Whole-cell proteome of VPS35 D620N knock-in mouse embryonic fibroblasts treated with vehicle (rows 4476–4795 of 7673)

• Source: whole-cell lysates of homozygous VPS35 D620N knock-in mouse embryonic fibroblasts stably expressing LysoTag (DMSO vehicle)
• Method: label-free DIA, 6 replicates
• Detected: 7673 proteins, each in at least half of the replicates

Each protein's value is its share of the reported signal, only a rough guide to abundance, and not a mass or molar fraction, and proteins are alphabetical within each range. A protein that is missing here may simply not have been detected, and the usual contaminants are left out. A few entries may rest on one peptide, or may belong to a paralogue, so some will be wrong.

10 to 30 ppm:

| gene name | protein id | protein name |
| --- | --- | --- |
| Abcd1 | P48410 | ATP-binding cassette sub-family D member 1 |
| Abhd14b | Q8VCR7 | Putative protein-lysine deacylase ABHD14B |
| Acad11 | Q80XL6 | Acyl-CoA dehydrogenase family member 11 |
| Actn2 | Q9JI91 | Alpha-actinin-2 |
| Adamts1 | P97857 | A disintegrin and metalloproteinase with thrombospondin motifs 1 |
| Adissp | Q9D1K7 | Adipose-secreted signaling protein |
| Aebp2 | Q9Z248 | Zinc finger protein AEBP2 |
| Aen | Q9CZI9 | Apoptosis-enhancing nuclease |
| Aff4 | Q9ESC8 | AF4/FMR2 family member 4 |
| Agap3 | Q8VHH5 | Arf-GAP with GTPase, ANK repeat and PH domain-containing protein 3 |
| Ago1 | Q8CJG1 | Protein argonaute-1 |
| Ak6 | Q8VCP8 | Adenylate kinase isoenzyme 6 |
| Akap13 | E9Q394 | A-kinase anchor protein 13 |
| Ammecr1 | Q9JHT5 | Nuclear protein AMMECR1 |
| Anapc10 | Q8K2H6 | Anaphase-promoting complex subunit 10 |
| Ano1 | Q8BHY3 | Anoctamin-1 |
| Apip | Q9WVQ5 | Methylthioribulose-1-phosphate dehydratase |
| Arhgef12 | Q8R4H2 | Rho guanine nucleotide exchange factor 12 |
| Arhgef25 | Q9CWR0 | Rho guanine nucleotide exchange factor 25 |
| Arih2 | Q9Z1K6 | E3 ubiquitin-protein ligase ARIH2 |
| Arl6ip6 | Q8BH07 | ADP-ribosylation factor-like protein 6-interacting protein 6 |
| Aspscr1 | Q8VBT9 | Tether containing UBX domain for GLUT4 |
| Atm | Q62388 | Serine-protein kinase ATM |
| Atp9b | P98195 | Probable phospholipid-transporting ATPase IIB |
| Aurka | P97477 | Aurora kinase A |
| Aven | Q9D9K3 | Cell death regulator Aven |
| B3galt6 | Q91Z92 | Beta-1,3-galactosyltransferase 6 |
| Bad | Q61337 | Bcl2-associated agonist of cell death |
| Bcap29 | Q61334 | B-cell receptor-associated protein 29 |
| Bckdhb | Q6P3A8 | 2-oxoisovalerate dehydrogenase subunit beta, mitochondrial |
| Becn1 | O88597 | Beclin-1 |
| Bmal1 | Q9WTL8 | Basic helix-loop-helix ARNT-like protein 1 |
| Brca1 | P48754 | Breast cancer type 1 susceptibility protein homolog |
| Brd7 | O88665 | Bromodomain-containing protein 7 |
| Camlg | P49070 | Guided entry of tail-anchored proteins factor CAMLG |
| Card19 | Q9D1I2 | Caspase recruitment domain-containing protein 19 |
| Carhsp1 | Q9CR86 | Calcium-regulated heat stable protein 1 |
| Cbl | P22682 | E3 ubiquitin-protein ligase CBL |
| Cblb | Q3TTA7 | E3 ubiquitin-protein ligase CBL-B |
| Cc2d1a | Q8K1A6 | Coiled-coil and C2 domain-containing protein 1A |
| Ccnc | Q62447 | Cyclin-C |
| Cdk12 | Q14AX6 | Cyclin-dependent kinase 12 |
| Cdk5 | P49615 | Cyclin-dependent kinase 5 |
| Cdyl | Q9WTK2 | Chromodomain Y-like protein |
| Cep43 | Q66JX5 | Centrosomal protein 43 |
| Chd1l | Q9CXF7 | Chromodomain-helicase-DNA-binding protein 1-like |
| Chd8 | Q09XV5 | Chromodomain-helicase-DNA-binding protein 8 |
| Chpf | Q6IQX7 | Chondroitin sulfate synthase 2 |
| Cirbp | P60824 | Cold-inducible RNA-binding protein |
| Cln5 | Q3UMW8 | Bis(monoacylglycero)phosphate synthase CLN5 |
| Clu | Q06890 | Clusterin |
| Cmss1 | Q9CZT6 | Protein CMSS1 |
| Cog5 | Q8C0L8 | Conserved oligomeric Golgi complex subunit 5 |
| Cog8 | Q9JJA2 | Conserved oligomeric Golgi complex subunit 8 |
| Commd1 | Q8K4M5 | COMM domain-containing protein 1 |
| Coq4 | Q8BGB8 | Ubiquinone biosynthesis protein COQ4 homolog, mitochondrial |
| Cox16 | Q9CR63 | Cytochrome c oxidase assembly protein COX16 homolog, mitochondrial |
| Cox7a2 | P48771 | Cytochrome c oxidase subunit 7A2, mitochondrial |
| Cox7a2l | Q61387 | Cytochrome c oxidase subunit 7A2-like, mitochondrial |
| Cpne8 | Q9DC53 | Copine-8 |
| Creb3l1 | Q9Z125 | Cyclic AMP-responsive element-binding protein 3-like protein 1 |
| Cript | O70333 | Cysteine-rich PDZ-binding protein |
| Cryz | P47199 | Quinone oxidoreductase |
| Ctbs | Q8R242 | Di-N-acetylchitobiase |
| Ctdsp1 | P58466 | Carboxy-terminal domain RNA polymerase II polypeptide A small phosphatase 1 |
| Ctif | Q6PEE2 | CBP80/20-dependent translation initiation factor |
| Cwf19l1 | Q8CI33 | CWF19-like protein 1 |
| Cyhr1 | Q9QXA1 |  |
| Cyld | Q80TQ2 | Ubiquitin carboxyl-terminal hydrolase CYLD |
| Daxx | O35613 | Death domain-associated protein 6 |
| Dda1 | Q9D9Z5 | DET1- and DDB1-associated protein 1 |
| Dhx40 | Q6PE54 | Probable ATP-dependent RNA helicase DHX40 |
| Dhx8 | A2A4P0 | ATP-dependent RNA helicase DHX8 |
| Dnaaf10 | Q8BGF3 | Dynein axonemal assembly factor 10 |
| Dnajb6 | O54946 | DnaJ homolog subfamily B member 6 |
| Dnase1l1 | Q9D7J6 | Deoxyribonuclease-1-like 1 |
| Dnase2 | P56542 | Deoxyribonuclease-2-alpha |
| Dtx2 | Q8R3P2 | Probable E3 ubiquitin-protein ligase DTX2 |
| Dusp11 | Q6NXK5 | RNA/RNP complex-1-interacting phosphatase |
| Ears2 | Q9CXJ1 | Nondiscriminating glutamyl-tRNA synthetase EARS2, mitochondrial |
| Eef2k | O08796 | Eukaryotic elongation factor 2 kinase |
| Efna5 | O08543 | Ephrin-A5 |
| Efnb2 | P52800 | Ephrin-B2 |
| Elp6 | Q8BK75 | Elongator complex protein 6 |
| Epm2aip1 | Q8VEH5 | EPM2A-interacting protein 1 |
| Ercc2 | O08811 | General transcription and DNA repair factor IIH helicase subunit XPD |
| Ess2 | O70279 | Splicing factor ESS-2 homolog |
| Exoc1 | Q8R3S6 | Exocyst complex component 1 |
| Exoc5 | Q3TPX4 | Exocyst complex component 5 |
| Fabp3 | P11404 | Fatty acid-binding protein, heart |
| Fblim1 | Q71FD7 | Filamin-binding LIM protein 1 |
| Fez2 | Q6TYB5 | Fasciculation and elongation protein zeta-2 |
| Fgd3 | O88842 | FYVE, RhoGEF and PH domain-containing protein 3 |
| Fgf2 | P15655 | Fibroblast growth factor 2 |
| Fhip2a | Q8CDM8 | FHF complex subunit HOOK interacting protein 2A |
| Fkbp14 | P59024 | Peptidyl-prolyl cis-trans isomerase FKBP14 |
| Flrt2 | Q8BLU0 | Leucine-rich repeat transmembrane protein FLRT2 |
| Foxp2 | P58463 | Forkhead box protein P2 |
| Frmd4a | Q8BIE6 | FERM domain-containing protein 4A |
| Frs2 | Q8C180 | Fibroblast growth factor receptor substrate 2 |
| Fth1 | P09528 | Ferritin heavy chain |
| Fuca2 | Q99KR8 | Plasma alpha-L-fucosidase |
| G6pc3 | Q6NSQ9 | Glucose-6-phosphatase 3 |
| Galns | Q571E4 | N-acetylgalactosamine-6-sulfatase |
| Galnt4 | O08832 | Polypeptide N-acetylgalactosaminyltransferase 4 |
| Gigyf1 | Q99MR1 | GRB10-interacting GYF protein 1 |
| Git2 | Q9JLQ2 | ARF GTPase-activating protein GIT2 |
| Glrx2 | Q923X4 | Glutaredoxin-2, mitochondrial |
| Gls2 | Q571F8 | Glutaminase liver isoform, mitochondrial |
| Gmds | Q8K0C9 | GDP-mannose 4,6 dehydratase |
| Gmeb2 | P58929 | Glucocorticoid modulatory element-binding protein 2 |
| Gnpat | P98192 | Dihydroxyacetone phosphate acyltransferase |
| Golm1 | Q91XA2 | Golgi membrane protein 1 |
| Gorasp1 | Q91X51 | Golgi reassembly-stacking protein 1 |
| Gpat4 | Q8K2C8 | Glycerol-3-phosphate acyltransferase 4 |
| Gphn | Q8BUV3 | Gephyrin |
| Gpr107 | Q8BUV8 | Protein GPR107 |
| Gtf2e2 | Q9D902 | General transcription factor IIE subunit 2 |
| Gtf2h1 | Q9DBA9 | General transcription factor IIH subunit 1 |
| Hdhd3 | Q9CYW4 | Haloacid dehalogenase-like hydrolase domain-containing protein 3 |
| Helz | Q6DFV5 | Probable helicase with zinc finger domain |
| Herc4 | Q6PAV2 | Probable E3 ubiquitin-protein ligase HERC4 |
| Hgfac | Q9R098 | Hepatocyte growth factor activator serine protease |
| Hip1r | Q9JKY5 | Huntingtin-interacting protein 1-related protein |
| Homer3 | Q99JP6 | Homer protein homolog 3 |
| Hpf1 | Q8CFE2 | Histone PARylation factor 1 |
| Icmt | Q9EQK7 | Protein-S-isoprenylcysteine O-methyltransferase |
| Id1 | P20067 | DNA-binding protein inhibitor ID-1 |
| Ifrd1 | P19182 | Interferon-related developmental regulator 1 |
| Il1rap | Q61730 | Interleukin-1 receptor accessory protein |
| Ints14 | Q8R3P6 | Integrator complex subunit 14 |
| Kat2a | Q9JHD2 | Histone acetyltransferase KAT2A |
| Kdm5c | P41230 | Lysine-specific demethylase 5C |
| Kif1b | Q60575 | Kinesin-like protein KIF1B |
| Kti12 | Q9D1R2 | Protein KTI12 homolog |
| Lancl1 | O89112 | Glutathione S-transferase LANCL1 |
| Lhfpl6 | Q8BM86 | LHFPL tetraspan subfamily member 6 protein |
| Limch1 | Q3UH68 | LIM and calponin homology domains-containing protein 1 |
| Lman2l | P59481 | VIP36-like protein |
| Loxl4 | Q924C6 | Lysyl oxidase homolog 4 |
| Lsm3 | P62311 | U6 snRNA-associated Sm-like protein LSm3 |
| Ltn1 | Q6A009 | E3 ubiquitin-protein ligase listerin |
| Macir | Q8VEB3 | Macrophage immunometabolism regulator |
| Maco1 | Q7TQE6 | Macoilin |
| Magee1 | Q6PCZ4 | Melanoma-associated antigen E1 |
| Map3k7 | Q62073 | Mitogen-activated protein kinase kinase kinase 7 |
| Marveld1 | Q7TQJ1 | MARVEL domain-containing protein 1 |
| Masp1 | P98064 | Mannan-binding lectin serine protease 1 |
| Mau2 | Q9D2X5 | MAU2 chromatid cohesion factor homolog |
| Mbd1 | Q9Z2E2 | Methyl-CpG-binding domain protein 1 |
| Melk | Q61846 | Maternal embryonic leucine zipper kinase |
| Mex3d | Q3UE17 | RNA-binding protein MEX3D |
| Mfsd1 | Q9DC37 | Lysosomal dipeptide transporter MFSD1 |
| Mgat4b | Q812F8 | Alpha-1,3-mannosyl-glycoprotein 4-beta-N-acetylglucosaminyltransferase B |
| Mgrn1 | Q9D074 | E3 ubiquitin-protein ligase MGRN1 |
| Mgst1 | Q91VS7 | Microsomal glutathione S-transferase 1 |
| Mnat1 | P51949 | CDK-activating kinase assembly factor MAT1 |
| Mob3a | Q8BSU7 | MOB kinase activator 3A |
| Mphosph8 | Q3TYA6 | M-phase phosphoprotein 8 |
| Mrpl34 | Q99N91 | Large ribosomal subunit protein bL34m |
| Mrpl52 | Q9D0Y8 | Large ribosomal subunit protein mL52 |
| Mrtfb | P59759 | Myocardin-related transcription factor B |
| Mt-Cyb | P00158 | Cytochrome b |
| mt-Nd2 | P03893 | NADH-ubiquinone oxidoreductase chain 2 |
| Mtmr10 | Q7TPM9 | Myotubularin-related protein 10 |
| Mtmr4 | Q91XS1 | Phosphatidylinositol-3,5-bisphosphate 3-phosphatase MTMR4 |
| Mtres1 | Q9CQF4 | Mitochondrial transcription rescue factor 1 |
| Mtrf1l | Q8BJU9 | Peptide chain release factor 1-like, mitochondrial |
| Myd88 | P22366 | Myeloid differentiation primary response protein MyD88 |
| Naa16 | Q9DBB4 | N-alpha-acetyltransferase 16, NatA auxiliary subunit |
| Nab1 | Q61122 | NGFI-A-binding protein 1 |
| Nabp2 | Q8R2Y9 | SOSS complex subunit B1 |
| Nck2 | O55033 | Cytoplasmic protein NCK2 |
| Ncoa6 | Q9JL19 | Nuclear receptor coactivator 6 |
| Ncor1 | Q60974 | Nuclear receptor corepressor 1 |
| Nelfe | P19426 | Negative elongation factor E |
| Nemp1 | Q6ZQE4 | Nuclear envelope integral membrane protein 1 |
| Nepro | Q8R2U2 | Nucleolus and neural progenitor protein |
| Neu1 | O35657 | Sialidase-1 |
| Ngrn | Q99KS2 | Neugrin |
| Nqo1 | Q64669 | NAD(P)H dehydrogenase [quinone] 1 |
| Nr2c1 | Q505F1 | Nuclear receptor subfamily 2 group C member 1 |
| Nup42 | Q8CIC2 | Nucleoporin NUP42 |
| Ofd1 | Q80Z25 | Centriole and centriolar satellite protein OFD1 |
| Ogn | Q62000 | Mimecan |
| Orc2 | Q60862 | Origin recognition complex subunit 2 |
| Ormdl1 | Q921I0 | ORM1-like protein 1 |
| Osbpl5 | Q9ER64 | Oxysterol-binding protein-related protein 5 |
| Pacc1 | Q9D771 | Proton-activated chloride channel |
| Pak4 | Q8BTW9 | Serine/threonine-protein kinase PAK 4 |
| Pals1 | Q9JLB2 | Protein PALS1 |
| Pbx1 | P41778 | Pre-B-cell leukemia transcription factor 1 |
| Pcnt | P48725 | Pericentrin |
| Pdxk | Q8K183 | Pyridoxal kinase |
| Phactr4 | Q501J7 | Phosphatase and actin regulator 4 |
| Phc3 | Q8CHP6 | Polyhomeotic-like protein 3 |
| Pik3r4 | Q8VD65 | Phosphoinositide 3-kinase regulatory subunit 4 |
| Pip5k1c | O70161 | Phosphatidylinositol 4-phosphate 5-kinase type-1 gamma |
| Pisd | Q8BSF4 | Phosphatidylserine decarboxylase proenzyme, mitochondrial |
| Pkp4 | Q68FH0 | Plakophilin-4 |
| Pop5 | Q9DB28 | Ribonuclease P/MRP protein subunit POP5 |
| Ppp1r2 | Q9DCL8 | Protein phosphatase inhibitor 2 |
| Ppp4r1 | Q8K2V1 | Serine/threonine-protein phosphatase 4 regulatory subunit 1 |
| Prkg2 | Q61410 | cGMP-dependent protein kinase 2 |
| Psmd10 | Q9Z2X2 | 26S proteasome non-ATPase regulatory subunit 10 |
| Ptp4a2 | O70274 | Protein tyrosine phosphatase type IVA 2 |
| Ptprf | A2A8L5 | Receptor-type tyrosine-protein phosphatase F |
| Ptprk | P35822 | Receptor-type tyrosine-protein phosphatase kappa |
| Ptprs | B0V2N1 | Receptor-type tyrosine-protein phosphatase S |
| Q91V76 | Q91V76 | Ester hydrolase C11orf54 homolog |
| Qrich1 | Q3UA37 | Transcriptional regulator QRICH1 |
| Qsox1 | Q8BND5 | Sulfhydryl oxidase 1 |
| Rab43 | Q8CG50 | Ras-related protein Rab-43 |
| Rabggtb | P53612 | Geranylgeranyl transferase type-2 subunit beta |
| Rbm15b | Q6PHZ5 | Putative RNA-binding protein 15B |
| Rbm33 | Q9CXK9 | RNA-binding protein 33 |
| Rcc1l | Q9CYF5 | RCC1-like G exchanging factor-like protein |
| Recql | Q9Z129 | ATP-dependent DNA helicase Q1 |
| Reep3 | Q99KK1 | Receptor expression-enhancing protein 3 |
| Rflnb | Q5SVD0 | Refilin-B |
| Rhod | P97348 | Rho-related GTP-binding protein RhoD |
| Riok2 | Q9CQS5 | Serine/threonine-protein kinase RIO2 |
| Riok3 | Q9DBU3 | Serine/threonine-protein kinase RIO3 |
| Rnaseh2c | Q9CQ18 | Ribonuclease H2 subunit C |
| Rnf114 | Q9ET26 | E3 ubiquitin-protein ligase RNF114 |
| Rnf121 | Q8R1Z9 | E3 ubiquitin ligase Rnf121 |
| Rnf214 | Q8BFU3 | RING finger protein 214 |
| Rps6kb1 | Q8BSK8 | Ribosomal protein S6 kinase beta-1 |
| Rtf2 | Q99K95 | Replication termination factor 2 |
| Scaf1 | Q5U4C3 | Splicing factor, arginine/serine-rich 19 |
| Scamp1 | Q8K021 | Secretory carrier-associated membrane protein 1 |
| Sec22a | Q8BH47 | Vesicle-trafficking protein SEC22a |
| Senp1 | P59110 | Sentrin-specific protease 1 |
| Setd2 | E9Q5F9 | Histone-lysine N-methyltransferase SETD2 |
| Setd7 | Q8VHL1 | Histone-lysine N-methyltransferase SETD7 |
| Sgf29 | Q9DA08 | SAGA-associated factor 29 |
| Shprh | Q7TPQ3 | E3 ubiquitin-protein ligase SHPRH |
| Sirt4 | Q8R216 | NAD-dependent protein lipoamidase sirtuin-4, mitochondrial |
| Sirt7 | Q8BKJ9 | NAD-dependent protein deacetylase sirtuin-7 |
| Slc12a9 | Q99MR3 | Solute carrier family 12 member 9 |
| Slc1a3 | P56564 | Excitatory amino acid transporter 1 |
| Slc1a6 | O35544 | Excitatory amino acid transporter 4 |
| Slc25a32 | Q8BMG8 | Solute carrier family 25 member 32 |
| Slc30a4 | O35149 | Probable proton-coupled zinc antiporter SLC30A4 |
| Slc30a5 | Q8R4H9 | Proton-coupled zinc antiporter SLC30A5 |
| Slc30a9 | Q5IRJ6 | Proton-coupled zinc antiporter SLC30A9, mitochondrial |
| Slc35a1 | Q61420 | CMP-sialic acid transporter |
| Slc35b3 | Q922Q5 | Adenosine 3'-phospho 5'-phosphosulfate transporter 2 |
| Slc39a11 | Q8BWY7 | Zinc transporter ZIP11 |
| Slc44a1 | Q6X893 | Choline transporter-like protein 1 |
| Slc9a1 | Q61165 | Sodium/hydrogen exchanger 1 |
| Slfn9 | B1ARD6 | Schlafen family member 9 |
| Slu7 | Q8BHJ9 | Pre-mRNA-splicing factor SLU7 |
| Smarca2 | Q6DIC0 | SWI/SNF-related matrix-associated actin-dependent regulator of chromatin subfamily A member 2 |
| Smarcad1 | Q04692 | SWI/SNF-related matrix-associated actin-dependent regulator of chromatin subfamily A containing DEAD/H box 1 |
| Smg6 | P61406 | Telomerase-binding protein EST1A |
| Smpd1 | Q04519 | Sphingomyelin phosphodiesterase |
| Smyd2 | Q8R5A0 | N-lysine methyltransferase SMYD2 |
| Snx16 | Q8C080 | Sorting nexin-16 |
| Soat1 | Q61263 | Sterol O-acyltransferase 1 |
| Spast | Q9QYY8 | Spastin |
| Srd5a3 | Q9WUP4 | Polyprenal reductase |
| Srebf2 | Q3U1N2 | Sterol regulatory element-binding protein 2 |
| Ssu72 | Q9CY97 | RNA polymerase II subunit A C-terminal domain phosphatase SSU72 |
| Stx2 | Q00262 | Syntaxin-2 |
| Suv39h1 | O54864 | Histone-lysine N-methyltransferase SUV39H1 |
| Suv39h2 | Q9EQQ0 | Histone-lysine N-methyltransferase SUV39H2 |
| Taf12 | Q8VE65 | Transcription initiation factor TFIID subunit 12 |
| Tapbpl | Q8VD31 | Tapasin-related protein |
| Tbc1d10b | Q8BHL3 | TBC1 domain family member 10B |
| Tbc1d17 | Q8BYH7 | TBC1 domain family member 17 |
| Tbc1d9b | Q5SVR0 | TBC1 domain family member 9B |
| Tbce | Q8CIV8 | Tubulin-specific chaperone E |
| Tbl1xr1 | Q8BHJ5 | F-box-like/WD repeat-containing protein TBL1XR1 |
| Tbp | P29037 | TATA-box-binding protein |
| Tbrg1 | Q3UB74 | Transforming growth factor beta regulator 1 |
| Tcf7l2 | Q924A0 | Transcription factor 7-like 2 |
| Tead3 | P70210 | Transcriptional enhancer factor TEF-5 |
| Tent4b | Q68ED3 | Terminal nucleotidyltransferase 4B |
| Tgoln1 | Q62313 | Trans-Golgi network integral membrane protein 1 |
| Thada | A8C756 | tRNA (32-2'-O)-methyltransferase regulator THADA |
| Thg1l | Q9CY52 | Probable tRNA(His) guanylyltransferase |
| Thumpd3 | P97770 | tRNA (guanine(6)-N(2))-methyltransferase THUMP3 |
| Timeless | Q9R1X4 | Protein timeless homolog |
| Tlcd3a | Q5ND56 | TLC domain-containing protein 3A |
| Tm2d2 | Q8R0I4 | TM2 domain-containing protein 2 |
| Tmbim1 | Q8BJZ3 | Protein lifeguard 3 |
| Tmem192 | Q9CXT7 | Transmembrane protein 192 |
| Tomm22 | Q9CPQ3 | Mitochondrial import receptor subunit TOM22 homolog |
| Trappc12 | Q8K2L8 | Trafficking protein particle complex subunit 12 |
| Trappc5 | Q9CQA1 | Trafficking protein particle complex subunit 5 |
| Triobp | Q99KW3 | TRIO and F-actin-binding protein |
| Tsc22d1 | P62500 | TSC22 domain family protein 1 |
| Tssc4 | Q9JHE7 | U5 small nuclear ribonucleoprotein TSSC4 |
| Ttc3 | O88196 | E3 ubiquitin-protein ligase TTC3 |
| Ttc4 | Q8R3H9 | Tetratricopeptide repeat protein 4 |
| Tti1 | Q91V83 | TELO2-interacting protein 1 homolog |
| Ttk | P35761 | Dual specificity protein kinase TTK |
| Tubgcp4 | Q9D4F8 | Gamma-tubulin complex component 4 |
| Txn2 | P97493 | Thioredoxin, mitochondrial |
| Ube2a | Q9Z255 | Ubiquitin-conjugating enzyme E2 A |
| Ube2s | Q921J4 | Ubiquitin-conjugating enzyme E2 S |
| Ube4a | E9Q735 | Ubiquitin conjugation factor E4 A |
| Uchl3 | Q9JKB1 | Ubiquitin carboxyl-terminal hydrolase isozyme L3 |
| Ung | P97931 | Uracil-DNA glycosylase |
| Unkl | Q5FWH2 | Putative E3 ubiquitin-protein ligase UNKL |
| Uqcc1 | Q9CWU6 | Ubiquinol-cytochrome c reductase complex assembly factor 1 |
| Uvrag | Q8K245 | UV radiation resistance-associated protein |
| Vangl1 | Q80Z96 | Vang-like protein 1 |
| Vps13c | Q8BX70 | Intermembrane lipid transfer protein VPS13C |
| Vps41 | Q5KU39 | Vacuolar protein sorting-associated protein 41 homolog |
| Vps4a | Q8VEJ9 | Vacuolar protein sorting-associated protein 4A |
| Wipf1 | Q8K1I7 | WAS/WASL-interacting protein family member 1 |
| Yeats4 | Q9CR11 | YEATS domain-containing protein 4 |
| Zdhhc17 | Q80TN5 | Palmitoyltransferase ZDHHC17 |
| Znf22 | Q9ERU3 | Zinc finger protein 22 |
| Znf280c | Q6P3Y5 | Zinc finger protein 280C |
| Znf703 | P0CL69 | Zinc finger protein 703 |
| Znhit1 | Q8R331 | Zinc finger HIT domain-containing protein 1 |
| Zwint | Q9CQU5 | Outer kinetochore KNL1 complex subunit ZWINT |